== 3-Hydroxytrimethyllysine ==

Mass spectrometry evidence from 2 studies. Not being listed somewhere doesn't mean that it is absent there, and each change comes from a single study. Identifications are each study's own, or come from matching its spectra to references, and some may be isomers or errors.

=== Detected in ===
- clear cell renal cell carcinoma (Homo sapiens) | 1 study
- kidney (Homo sapiens) | 1 study
- heart (Mus musculus) | 1 study
- kidney (Mus musculus) | 1 study
- liver (Mus musculus) | 1 study
- lung (Mus musculus) | 1 study

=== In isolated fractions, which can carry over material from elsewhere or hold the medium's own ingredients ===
- heart interstitial fluid, interstitial fluid (Mus musculus) | 1 study
- kidney interstitial fluid, interstitial fluid (Mus musculus) | 1 study
- liver interstitial fluid, interstitial fluid (Mus musculus) | 1 study
- lung interstitial fluid, interstitial fluid (Mus musculus) | 1 study

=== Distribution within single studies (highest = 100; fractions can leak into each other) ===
- Mus musculus: kidney 100, heart 32, lung 16, liver 16
- Mus musculus: kidney interstitial fluid interstitial fluid 100, heart interstitial fluid interstitial fluid 32, lung interstitial fluid interstitial fluid 27, liver interstitial fluid interstitial fluid 26

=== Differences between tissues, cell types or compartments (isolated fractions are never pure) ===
- Homo sapiens; ccRCC tumour vs adjacent normal kidney, both sampled intraoperatively in vivo: 2.4× lower (n=5)
- Mus musculus; kidney vs heart: 2.1× higher (n=8)
- Mus musculus interstitial fluid; kidney vs heart interstitial fluid: 2.2× higher (n=8)
- Mus musculus; liver vs heart: 2.3× lower (n=8)
- Mus musculus interstitial fluid; liver vs heart interstitial fluid: 1.8× lower (n=8)
- Mus musculus; lung vs heart: 1.6× lower (n=7)